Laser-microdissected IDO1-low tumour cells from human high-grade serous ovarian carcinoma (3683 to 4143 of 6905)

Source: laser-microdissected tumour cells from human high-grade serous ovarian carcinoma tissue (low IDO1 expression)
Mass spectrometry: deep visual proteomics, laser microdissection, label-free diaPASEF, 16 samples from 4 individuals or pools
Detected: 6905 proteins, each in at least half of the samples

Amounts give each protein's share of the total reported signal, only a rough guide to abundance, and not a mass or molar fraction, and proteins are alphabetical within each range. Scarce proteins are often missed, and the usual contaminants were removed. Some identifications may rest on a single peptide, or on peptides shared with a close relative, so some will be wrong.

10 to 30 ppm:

| gene | protein name |
| --- | --- |
| ABCC1 | Multidrug resistance-associated protein 1 |
| ABCC4 | ATP-binding cassette sub-family C member 4 |
| ABCD1 | ATP-binding cassette sub-family D member 1 |
| ABLIM1 | Actin-binding LIM protein 1 |
| ACAP2 | Arf-GAP with coiled-coil, ANK repeat and PH domain-containing protein 2 |
| ACSM3 | Acyl-coenzyme A synthetase ACSM3, mitochondrial |
| ACSS1 | Acetyl-coenzyme A synthetase 2-like, mitochondrial |
| ACTR10 | Actin-related protein 10 |
| ADI1 | Acireductone dioxygenase |
| ADIRF | Adipogenesis regulatory factor |
| AGO2 | Protein argonaute-2 |
| AGPAT2 | 1-acyl-sn-glycerol-3-phosphate acyltransferase beta |
| AK9 | Adenylate kinase 9 |
| AKAP12 | A-kinase anchor protein 12 |
| AKAP8 | A-kinase anchor protein 8 |
| AKT1 | RAC-alpha serine/threonine-protein kinase |
| ALDH1A2 | Retinal dehydrogenase 2 |
| ALG9 | Alpha-1,2-mannosyltransferase ALG9 |
| ANKRD2 | Ankyrin repeat domain-containing protein 2 |
| ANKRD28 | Serine/threonine-protein phosphatase 6 regulatory ankyrin repeat subunit A |
| AP3M1 | AP-3 complex subunit mu-1 |
| AP3S1 | AP-3 complex subunit sigma-1 |
| APCS | Serum amyloid P-component |
| APOB | Apolipoprotein B-100 |
| ARFGAP1 | ADP-ribosylation factor GTPase-activating protein 1 |
| ARFGAP3 | ADP-ribosylation factor GTPase-activating protein 3 |
| ARHGEF1 | Rho guanine nucleotide exchange factor 1 |
| ARHGEF40 | Rho guanine nucleotide exchange factor 40 |
| ARIH1 | E3 ubiquitin-protein ligase ARIH1 |
| ARMC8 | Armadillo repeat-containing protein 8 |
| ARMCX2 | Armadillo repeat-containing X-linked protein 2 |
| ARSA | Arylsulfatase A |
| ATXN7L3B | Ataxin-7-like protein 3B |
| B4GALT1 | Beta-1,4-galactosyltransferase 1 |
| B4GALT5 | Beta-1,4-galactosyltransferase 5 |
| BAG3 | BAG family molecular chaperone regulator 3 |
| BAIAP2 | BAR/IMD domain-containing adapter protein 2 |
| BAIAP2L1 | BAR/IMD domain-containing adapter protein 2-like 1 |
| BAK1 | Bcl-2 homologous antagonist/killer |
| BCL9L | B-cell CLL/lymphoma 9-like protein |
| BDH2 | Dehydrogenase/reductase SDR family member 6 |
| BID | BH3-interacting domain death agonist |
| BIRC6 | Dual E2 ubiquitin-conjugating enzyme/E3 ubiquitin-protein ligase BIRC6 |
| BLOC1S5 | Biogenesis of lysosome-related organelles complex 1 subunit 5 |
| BNIP1 | Vesicle transport protein SEC20 |
| BOLA1 | BolA-like protein 1 |
| BRD2 | Bromodomain-containing protein 2 |
| BUD13 | BUD13 homolog |
| C17orf75 | Protein Njmu-R1 |
| C1orf122 | Uncharacterized protein C1orf122 |
| C1S | Complement C1s subcomponent |
| C5 | Complement C5 |
| C8G | Complement component C8 gamma chain |
| CALCOCO1 | Calcium-binding and coiled-coil domain-containing protein 1 |
| CAMK2G | Calcium/calmodulin-dependent protein kinase type II subunit gamma |
| CAPN5 | Calpain-5 |
| CARD19 | Caspase recruitment domain-containing protein 19 |
| CASP6 | Caspase-6 |
| CCDC134 | Coiled-coil domain-containing protein 134 |
| CCDC9 | Coiled-coil domain-containing protein 9 |
| CCDC93 | Coiled-coil domain-containing protein 93 |
| CDC23 | Cell division cycle protein 23 homolog |
| CDC40 | Pre-mRNA-processing factor 17 |
| CDC42EP1 | Cdc42 effector protein 1 |
| CDH2 | Cadherin-2 |
| CDH3 | Cadherin-3 |
| CDKAL1 | Threonylcarbamoyladenosine tRNA methylthiotransferase |
| CDYL | Chromodomain Y-like protein |
| CENPA | Histone H3-like centromeric protein A |
| CENPB | Major centromere autoantigen B |
| CERT1 | Ceramide transfer protein |
| CETN2 | Centrin-2 |
| CHCHD6 | MICOS complex subunit MIC25 |
| CHD1L | Chromodomain-helicase-DNA-binding protein 1-like |
| CHMP4C | Charged multivesicular body protein 4c |
| CIAO3 | Cytosolic iron-sulfur assembly component 3 |
| CIR1 | Corepressor interacting with RBPJ 1 |
| CMSS1 | Protein CMSS1 |
| CNNM3 | Metal transporter CNNM3 |
| CNOT11 | CCR4-NOT transcription complex subunit 11 |
| CNOT2 | CCR4-NOT transcription complex subunit 2 |
| COG4 | Conserved oligomeric Golgi complex subunit 4 |
| COG6 | Conserved oligomeric Golgi complex subunit 6 |
| COG8 | Conserved oligomeric Golgi complex subunit 8 |
| CPVL | Probable serine carboxypeptidase CPVL |
| CRIPT | Cysteine-rich PDZ-binding protein |
| CTDSP1 | Carboxy-terminal domain RNA polymerase II polypeptide A small phosphatase 1 |
| CTNNA2 | Catenin alpha-2 |
| CTSA | Lysosomal protective protein |
| CTSF | Cathepsin F |
| CUSTOS | Protein CUSTOS |
| CYB5R2 | NADH-cytochrome b5 reductase 2 |
| CYBB | NADPH oxidase 2 |
| CYP27A1 | Sterol 26-hydroxylase, mitochondrial |
| DCTD | Deoxycytidylate deaminase |
| DCTN4 | Dynactin subunit 4 |
| DEGS1 | Sphingolipid delta(4)-desaturase DES1 |
| DHRS13 | Dehydrogenase/reductase SDR family member 13 |
| DHRS7B | Dehydrogenase/reductase SDR family member 7B |
| DHX29 | ATP-dependent RNA helicase DHX29 |
| DIS3L2 | DIS3-like exonuclease 2 |
| DMAC1 | Distal membrane-arm assembly complex protein 1 |
| DNAAF10 | Dynein axonemal assembly factor 10 |
| DNAJB12 | DnaJ homolog subfamily B member 12 |
| DNAJC16 | DnaJ homolog subfamily C member 16 |
| DOCK7 | Dedicator of cytokinesis protein 7 |
| DPY19L4 | Probable C-mannosyltransferase DPY19L4 |
| DUSP12 | Dual specificity protein phosphatase 12 |
| ECE1 | Endothelin-converting enzyme 1 |
| ECSIT | Evolutionarily conserved signaling intermediate in Toll pathway, mitochondrial |
| EGFR | Epidermal growth factor receptor |
| EHBP1L1 | EH domain-binding protein 1-like protein 1 |
| EHMT2 | Histone-lysine N-methyltransferase EHMT2 |
| EIF2AK4 | eIF-2-alpha kinase GCN2 |
| EIF2D | Eukaryotic translation initiation factor 2D |
| ELP2 | Elongator complex protein 2 |
| EMC7 | Endoplasmic reticulum membrane protein complex subunit 7 |
| ENDOG | Endonuclease G, mitochondrial |
| EPS8 | Epidermal growth factor receptor kinase substrate 8 |
| ERAP2 | Endoplasmic reticulum aminopeptidase 2 |
| ERBIN | Erbin |
| ERC1 | ELKS/Rab6-interacting/CAST family member 1 |
| ERCC2 | General transcription and DNA repair factor IIH helicase subunit XPD |
| ERCC3 | General transcription and DNA repair factor IIH helicase/translocase subunit XPB |
| EXOC1 | Exocyst complex component 1 |
| EXOC5 | Exocyst complex component 5 |
| EXOC7 | Exocyst complex component 7 |
| EXOSC7 | Exosome complex component RRP42 |
| F13A1 | Coagulation factor XIII A chain |
| FAM20B | Glycosaminoglycan xylosylkinase |
| FAM210B | Protein FAM210B, mitochondrial |
| FBLN1 | Fibulin-1 |
| FBXO7 | F-box only protein 7 |
| FCHSD2 | F-BAR and double SH3 domains protein 2 |
| FERMT2 | Fermitin family homolog 2 |
| FERMT3 | Fermitin family homolog 3 |
| FHIP2A | FHF complex subunit HOOK interacting protein 2A |
| FNBP4 | Formin-binding protein 4 |
| FNTB | Protein farnesyltransferase subunit beta |
| FOCAD | Focadhesin |
| FOXRED1 | FAD-dependent oxidoreductase domain-containing protein 1 |
| FRMD8 | FERM domain-containing protein 8 |
| FYCO1 | FYVE and coiled-coil domain-containing protein 1 |
| GAB2 | GRB2-associated-binding protein 2 |
| GABARAP | Gamma-aminobutyric acid receptor-associated protein |
| GALNT7 | N-acetylgalactosaminyltransferase 7 |
| GCC2 | GRIP and coiled-coil domain-containing protein 2 |
| GCFC2 | Intron Large complex component GCFC2 |
| GEMIN4 | Gem-associated protein 4 |
| GID8 | Glucose-induced degradation protein 8 homolog |
| GLE1 | mRNA export factor GLE1 |
| GNPNAT1 | Glucosamine 6-phosphate N-acetyltransferase |
| GOLGA2 | Golgin subfamily A member 2 |
| GPT2 | Alanine aminotransferase 2 |
| GRIPAP1 | GRIP1-associated protein 1 |
| GRN | Progranulin |
| GRWD1 | Glutamate-rich WD repeat-containing protein 1 |
| GSTT2/GSTT2B | Glutathione S-transferase theta-2 |
| GTPBP1 | GTP-binding protein 1 |
| H1-1 | Histone H1.1 |
| HAL | Histidine ammonia-lyase |
| HCCS | Holocytochrome c-type synthase |
| HEATR3 | HEAT repeat-containing protein 3 |
| HIRIP3 | HIRA-interacting protein 3 |
| HOXB4 | Homeobox protein Hox-B4 |
| HSDL1 | Inactive hydroxysteroid dehydrogenase-like protein 1 |
| HSPB8 | Heat shock protein beta-8 |
| HTT | Huntingtin |
| IFIH1 | Interferon-induced helicase C domain-containing protein 1 |
| IGKV3D-20 | Immunoglobulin kappa variable 3D-20 |
| IGLV1-47 | Immunoglobulin lambda variable 1-47 |
| IL18 | Interleukin-18 |
| IMPACT | Protein IMPACT |
| INTS12 | Integrator complex subunit 12 |
| INTS2 | Integrator complex subunit 2 |
| IRF2BP1 | Interferon regulatory factor 2-binding protein 1 |
| ISY1 | Pre-mRNA-splicing factor ISY1 homolog |
| ITGB5 | Integrin beta-5 |
| JCHAIN | Immunoglobulin J chain |
| JMJD6 | Bifunctional arginine demethylase and lysyl-hydroxylase JMJD6 |
| JMJD8 | JmjC domain-containing protein 8 |
| JPT1 | Jupiter microtubule associated homolog 1 |
| KCTD14 | BTB/POZ domain-containing protein KCTD14 |
| KDELR3 | ER lumen protein-retaining receptor 3 |
| KEAP1 | Kelch-like ECH-associated protein 1 |
| KIF15 | Kinesin-like protein KIF15 |
| KIFBP | KIF-binding protein |
| LIPT2 | Octanoyl-[acyl-carrier-protein]:protein N-octanoyltransferase LIPT2, mitochondrial |
| LLGL1 | Lethal(2) giant larvae protein homolog 1 |
| LLGL2 | LLGL scribble cell polarity complex component 2 |
| LMAN2L | VIP36-like protein |
| LMF1 | Lipase maturation factor 1 |
| LPIN2 | Phosphatidate phosphatase LPIN2 |
| LRMDA | Leucine-rich melanocyte differentiation-associated protein |
| LRRC1 | Leucine-rich repeat-containing protein 1 |
| LRRC20 | Leucine-rich repeat-containing protein 20 |
| LSM12 | Protein LSM12 |
| LSM14B | Protein LSM14 homolog B |
| LYPLAL1 | Lysophospholipase-like protein 1 |
| MAFF | Transcription factor MafF |
| MAK16 | Protein MAK16 homolog |
| MAN2A1 | Alpha-mannosidase 2 |
| MAPK9 | Mitogen-activated protein kinase 9 |
| MAPKAPK2 | MAP kinase-activated protein kinase 2 |
| MARK2 | Serine/threonine-protein kinase MARK2 |
| MBLAC2 | Acyl-coenzyme A thioesterase MBLAC2 |
| MED25 | Mediator of RNA polymerase II transcription subunit 25 |
| MFGE8 | Lactadherin |
| MFSD1 | Lysosomal dipeptide transporter MFSD1 |
| MICAL1 | [F-actin]-monooxygenase MICAL1 |
| MIEF1 | Mitochondrial ribosome and complex I assembly factor AltMIEF1 |
| MIS12 | Protein MIS12 homolog |
| MKKS | Alternative protein MKKS |
| MMP14 | Matrix metalloproteinase-14 |
| MOB2 | MOB kinase activator 2 |
| MON2 | Protein MON2 homolog |
| MPC2 | Mitochondrial pyruvate carrier 2 |
| MPZL1 | Myelin protein zero-like protein 1 |
| MRPL18 | Large ribosomal subunit protein uL18m |
| MRPL28 | Large ribosomal subunit protein bL28m |
| MRPL40 | Large ribosomal subunit protein mL40 |
| MRPL44 | Large ribosomal subunit protein mL44 |
| MRPL47 | Large ribosomal subunit protein uL29m |
| MRPL53 | Large ribosomal subunit protein mL53 |
| MRPS9 | Small ribosomal subunit protein uS9m |
| MTARC2 | Mitochondrial amidoxime reducing component 2 |
| MTHFD2 | Bifunctional methylenetetrahydrofolate dehydrogenase/cyclohydrolase, mitochondrial |
| MTPAP | Poly(A) RNA polymerase, mitochondrial |
| MTRES1 | Mitochondrial transcription rescue factor 1 |
| MTX3 | Metaxin-3 |
| MVB12A | Multivesicular body subunit 12A |
| MYO10 | Unconventional myosin-X |
| MYO1B | Unconventional myosin-Ib |
| MYO1D | Unconventional myosin-Id |
| NBAS | NBAS subunit of NRZ tethering complex |
| NCOA6 | Nuclear receptor coactivator 6 |
| NCOR2 | Nuclear receptor corepressor 2 |
| NDC1 | Nucleoporin NDC1 |
| NDUFA4L2 | NADH dehydrogenase [ubiquinone] 1 alpha subcomplex subunit 4-like 2 |
| NECAP1 | Adaptin ear-binding coat-associated protein 1 |
| NFIA | Nuclear factor 1 A-type |
| NFKBIA | NF-kappa-B inhibitor alpha |
| NFYB | Nuclear transcription factor Y subunit beta |
| NOSIP | Nitric oxide synthase-interacting protein |
| NPR1 | Atrial natriuretic peptide receptor 1 |
| NRF1 | Nuclear respiratory factor 1 |
| NSMCE3 | Non-structural maintenance of chromosomes element 3 homolog |
| NSMCE4A | Non-structural maintenance of chromosomes element 4 homolog A |
| NUBPL | Iron-sulfur cluster transfer protein NUBPL |
| NUDT4 | Diphosphoinositol polyphosphate phosphohydrolase 2 |
| NUSAP1 | Nucleolar and spindle-associated protein 1 |
| OCRL | Inositol polyphosphate 5-phosphatase OCRL |
| ODR4 | Protein odr-4 homolog |
| OS9 | Protein OS-9 |
| OSBPL3 | Oxysterol-binding protein-related protein 3 |
| OSBPL9 | Oxysterol-binding protein-related protein 9 |
| P4HTM | Transmembrane prolyl 4-hydroxylase |
| PACSIN3 | Protein kinase C and casein kinase substrate in neurons protein 3 |
| PALS1 | Protein PALS1 |
| PALS2 | Protein PALS2 |
| PARD3 | Partitioning defective 3 homolog |
| PARD6B | Partitioning defective 6 homolog beta |
| PARS2 | Probable proline--tRNA ligase, mitochondrial |
| PAWR | PRKC apoptosis WT1 regulator protein |
| PBK | Lymphokine-activated killer T-cell-originated protein kinase |
| PCK1 | Phosphoenolpyruvate carboxykinase, cytosolic [GTP] |
| PCTP | Phosphatidylcholine transfer protein |
| PDE6D | Retinal rod rhodopsin-sensitive cGMP 3',5'-cyclic phosphodiesterase subunit delta |
| PEX19 | Peroxisomal biogenesis factor 19 |
| PFKFB2 | 6-phosphofructo-2-kinase/fructose-2,6-bisphosphatase 2 |
| PHIP | PH-interacting protein |
| PHKB | Phosphorylase b kinase regulatory subunit beta |
| PI4K2A | Phosphatidylinositol 4-kinase type 2-alpha |
| PI4KA | Phosphatidylinositol 4-kinase alpha |
| PIGO | GPI ethanolamine phosphate transferase 3, catalytic subunit |
| PIK3C3 | Phosphatidylinositol 3-kinase catalytic subunit type 3 |
| PKP1 | Plakophilin-1 |
| PLD2 | Phospholipase D2 |
| PLEKHA5 | Pleckstrin homology domain-containing family A member 5 |
| PLEKHO2 | Pleckstrin homology domain-containing family O member 2 |
| PLPP6 | Polyisoprenoid diphosphate/phosphate phosphohydrolase PLPP6 |
| PLS1 | Plastin-1 |
| PLXNA1 | Plexin-A1 |
| PNISR | Arginine/serine-rich protein PNISR |
| PNPLA6 | Patatin-like phospholipase domain-containing protein 6 |
| POLR1A | DNA-directed RNA polymerase I subunit RPA1 |
| POLR1F | DNA-directed RNA polymerase I subunit RPA43 |
| POLR2G | DNA-directed RNA polymerase II subunit RPB7 |
| POMGNT2 | Protein O-linked-mannose beta-1,4-N-acetylglucosaminyltransferase 2 |
| POP1 | Ribonucleases P/MRP protein subunit POP1 |
| POP4 | Ribonuclease P protein subunit p29 |
| PPAN | Suppressor of SWI4 1 homolog |
| PPCDC | Phosphopantothenoylcysteine decarboxylase |
| PPFIA1 | Liprin-alpha-1 |
| PPIC | Peptidyl-prolyl cis-trans isomerase C |
| PPP1R1B | Protein phosphatase 1 regulatory subunit 1B |
| PPP1R2 | Protein phosphatase inhibitor 2 |
| PPP1R9B | Neurabin-2 |
| PPP3R1 | Calcineurin subunit B type 1 |
| PPP4R2 | Serine/threonine-protein phosphatase 4 regulatory subunit 2 |
| PPP4R3B | Serine/threonine-protein phosphatase 4 regulatory subunit 3B |
| PPWD1 | Peptidylprolyl isomerase domain and WD repeat-containing protein 1 |
| PRCC | Proline-rich protein PRCC |
| PRIM2 | DNA primase large subunit |
| PRSS8 | Prostasin |
| PRUNE1 | Exopolyphosphatase PRUNE1 |
| PSME4 | Proteasome activator complex subunit 4 |
| PTRH1 | Peptidyl-tRNA hydrolase |
| PYCR1 | Pyrroline-5-carboxylate reductase 1, mitochondrial |
| PYCR2 | Pyrroline-5-carboxylate reductase 2 |
| QTRT2 | Queuine tRNA-ribosyltransferase accessory subunit 2 |
| RAB12 | Ras-related protein Rab-12 |
| RAB3GAP1 | Rab3 GTPase-activating protein catalytic subunit |
| RAB43 | Ras-related protein Rab-43 |
| RAB4B | Ras-related protein Rab-4B |
| RABGAP1 | Rab GTPase-activating protein 1 |
| RAI14 | Ankycorbin |
| RALGAPB | Ral GTPase-activating protein subunit beta |
| RAMAC | RNA guanine-N7 methyltransferase activating subunit |
| RBKS | Ribokinase |
| RBM41 | RNA-binding protein 41 |
| RBM6 | RNA-binding protein 6 |
| RBMX2 | RNA-binding motif protein, X-linked 2 |
| RDH10 | Retinol dehydrogenase 10 |
| RELCH | RAB11-binding protein RELCH |
| RGS22 | Regulator of G-protein signaling 22 |
| RHBDD1 | Rhomboid-related protein 4 |
| RIOK1 | Serine/threonine-protein kinase RIO1 |
| RIOX2 | Ribosomal oxygenase 2 |
| RIPK2 | Receptor-interacting serine/threonine-protein kinase 2 |
| RNF20 | E3 ubiquitin-protein ligase BRE1A |
| RNF214 | RING finger protein 214 |
| RPAP3 | RNA polymerase II-associated protein 3 |
| RPF1 | Ribosome production factor 1 |
| RPS6KA4 | Ribosomal protein S6 kinase alpha-4 |
| RPUSD2 | Pseudouridylate synthase RPUSD2 |
| RRM2B | Ribonucleoside-diphosphate reductase subunit M2 B |
| RRP7A | Ribosomal RNA-processing protein 7 homolog A |
| RSRC1 | Serine/Arginine-related protein 53 |
| RXRB | Retinoic acid receptor RXR-beta |
| SAP130 | Histone deacetylase complex subunit SAP130 |
| SBNO1 | Protein strawberry notch homolog 1 |
| SCAF8 | SR-related and CTD-associated factor 8 |
| SCO2 | Protein SCO2 homolog, mitochondrial |
| SCYL2 | SCY1-like protein 2 |
| SDF4 | 45 kDa calcium-binding protein |
| SEC61G | Protein transport protein Sec61 subunit gamma |
| SELENOM | Selenoprotein M |
| SEMG1 | Semenogelin-1 |
| SERINC5 | Serine incorporator 5 |
| SETD3 | Actin-histidine N-methyltransferase |
| SF3B4 | Splicing factor 3B subunit 4 |
| SFXN4 | Sideroflexin-4 |
| SLAIN2 | SLAIN motif-containing protein 2 |
| SLBP | Histone RNA hairpin-binding protein |
| SLC11A2 | Natural resistance-associated macrophage protein 2 |
| SLC12A9 | Solute carrier family 12 member 9 |
| SLC25A20 | Mitochondrial carnitine/acylcarnitine carrier protein |
| SLC25A29 | Mitochondrial basic amino acids transporter |
| SLC35B2 | Adenosine 3'-phospho 5'-phosphosulfate transporter 1 |
| SLC39A10 | Zinc transporter ZIP10 |
| SLC39A7 | Zinc transporter SLC39A7 |
| SMARCD1 | SWI/SNF-related matrix-associated actin-dependent regulator of chromatin subfamily D member 1 |
| SMYD3 | Histone-lysine N-methyltransferase SMYD3 |
| SNAPIN | SNARE-associated protein Snapin |
| SNRNP27 | U4/U6.U5 small nuclear ribonucleoprotein 27 kDa protein |
| SNRPF | Small nuclear ribonucleoprotein F |
| SNX18 | Sorting nexin-18 |
| SNX25 | Sorting nexin-25 |
| SNX9 | Sorting nexin-9 |
| SOS1 | Son of sevenless homolog 1 |
| SPAG7 | Sperm-associated antigen 7 |
| SPARC | SPARC |
| SPEN | Msx2-interacting protein |
| SPG21 | Maspardin |
| SPNS1 | Protein spinster homolog 1 |
| SPOUT1 | 28S rRNA (uridine-N(3))-methyltransferase |
| SPTY2D1 | Protein SPT2 homolog |
| SRCAP | Helicase SRCAP |
| ST14 | Suppressor of tumorigenicity 14 protein |
| STAG1 | Cohesin subunit SA-1 |
| STAT5A | Signal transducer and activator of transcription 5A |
| STIM1 | Stromal interaction molecule 1 |
| STK4 | Serine/threonine-protein kinase 4 |
| STX17 | Syntaxin-17 |
| STX18 | Syntaxin-18 |
| STX5 | Syntaxin-5 |
| STX8 | Syntaxin-8 |
| SULT1A3/SULT1A4 | Sulfotransferase 1A3 |
| SUMF1 | Formylglycine-generating enzyme |
| SURF1 | Surfeit locus protein 1 |
| SYNE2 | Nesprin-2 |
| TAF2 | Transcription initiation factor TFIID subunit 2 |
| TAF9 | Transcription initiation factor TFIID subunit 9 |
| TAGLN | Transgelin |
| TASOR | Protein TASOR |
| TAX1BP3 | Tax1-binding protein 3 |
| TBC1D17 | TBC1 domain family member 17 |
| TBC1D23 | TBC1 domain family member 23 |
| TIMM17B | Mitochondrial import inner membrane translocase subunit Tim17-B |
| TIMM21 | Mitochondrial import inner membrane translocase subunit Tim21 |
| TIMM29 | Mitochondrial import inner membrane translocase subunit Tim29 |
| TJP3 | Tight junction protein ZO-3 |
| TLE1 | Transducin-like enhancer protein 1 |
| TLK2 | Serine/threonine-protein kinase tousled-like 2 |
| TMBIM1 | Protein lifeguard 3 |
| TMBIM6 | Bax inhibitor 1 |
| TMED3 | Transmembrane emp24 domain-containing protein 3 |
| TMEM102 | Transmembrane protein 102 |
| TMEM223 | Transmembrane protein 223 |
| TMEM263 | Transmembrane protein 263 |
| TMEM63A | Mechanosensitive cation channel TMEM63A |
| TMEM65 | Transmembrane protein 65 |
| TOR2A | Torsin-2A |
| TOR4A | Torsin-4A |
| TREX1 | Three-prime repair exonuclease 1 |
| TRIM27 | Zinc finger protein RFP |
| TRIM33 | E3 ubiquitin-protein ligase TRIM33 |
| TRIOBP | TRIO and F-actin-binding protein |
| TRMT61A | tRNA (adenine(58)-N(1))-methyltransferase catalytic subunit TRMT61A |
| TRPT1 | tRNA 2'-phosphotransferase 1 |
| TSR1 | Pre-rRNA-processing protein TSR1 homolog |
| TSSC4 | U5 small nuclear ribonucleoprotein TSSC4 |
| TXNL4A | Thioredoxin-like protein 4A |
| UBAC2 | Ubiquitin-associated domain-containing protein 2 |
| UBE2G2 | Ubiquitin-conjugating enzyme E2 G2 |
| UBE2H | Ubiquitin-conjugating enzyme E2 H |
| UBE2O | (E3-independent) E2 ubiquitin-conjugating enzyme |
| UBE2Q1 | Ubiquitin-conjugating enzyme E2 Q1 |
| UBE4B | Ubiquitin conjugation factor E4 B |
| UBR7 | Putative E3 ubiquitin-protein ligase UBR7 |
| URB2 | Unhealthy ribosome biogenesis protein 2 homolog |
| USE1 | Vesicle transport protein USE1 |
| USP19 | Ubiquitin carboxyl-terminal hydrolase 19 |
| USP24 | Ubiquitin carboxyl-terminal hydrolase 24 |
| USP3 | Ubiquitin carboxyl-terminal hydrolase 3 |
| USP47 | Ubiquitin carboxyl-terminal hydrolase 47 |
| UTP20 | Small subunit processome component 20 homolog |
| VAMP7 | Vesicle-associated membrane protein 7 |
| VANGL1 | Vang-like protein 1 |
| VMP1 | Vacuole membrane protein 1 |
| VPS50 | Syndetin |
| VRK3 | Serine/threonine-protein kinase VRK3 |
| WARS2 | Tryptophan--tRNA ligase, mitochondrial |
| WASH3P/WASH2P | Putative WAS protein family homolog 3 |
| WDR13 | WD repeat-containing protein 13 |
| WDR33 | pre-mRNA 3' end processing protein WDR33 |
| WDR46 | WD repeat-containing protein 46 |
| WDR5 | WD repeat-containing protein 5 |
| WDR54 | WD repeat-containing protein 54 |
| WDR55 | WD repeat-containing protein 55 |
| WDR74 | WD repeat-containing protein 74 |
| WDR91 | WD repeat-containing protein 91 |
| WFIKKN2 | WAP, Kazal, immunoglobulin, Kunitz and NTR domain-containing protein 2 |
| WLS | Protein wntless homolog |
| ZC3H13 | Zinc finger CCCH domain-containing protein 13 |
| ZCCHC17 | Zinc finger CCHC domain-containing protein 17 |
| ZMYM3 | Zinc finger MYM-type protein 3 |
| ZMYM4 | Zinc finger MYM-type protein 4 |
| ZNF24 | Zinc finger protein 24 |
| ZNF512B | Zinc finger protein 512B |